Zea mays Protein MEI2-like 1 (ZEAMMB73_Zm00001d008437)

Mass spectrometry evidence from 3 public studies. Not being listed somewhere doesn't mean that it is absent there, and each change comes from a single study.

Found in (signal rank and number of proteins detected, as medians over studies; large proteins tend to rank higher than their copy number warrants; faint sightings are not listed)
- embryo — #440 of 1700 (1 study)
- callus — #660 of 1100 (1 study)
- root — #1200 of 2100 (1 study)

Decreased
- callus induced from immature embryo (one month) vs immature embryo, in callus induced in culture from immature zygotic embryos of maize Tuxpeño VS-535 vs immature zygotic embryos of maize Tuxpeño VS-535: quantified only in Immature embryo (n=3)
- mature embryo vs immature embryo, in mature zygotic embryos of maize Tuxpeño VS-535 vs immature zygotic embryos of maize Tuxpeño VS-535: 1.5-fold (n=3)
- water stress vs well-watered, in leaves of drought-sensitive popcorn inbred line L61 (Zea mays var. everta): quantified only in sensitive irrigated (n=3)
- water stress vs well-watered, in leaves of drought-tolerant popcorn inbred line L71 (Zea mays var. everta): quantified only in tolerant irrigated (n=3)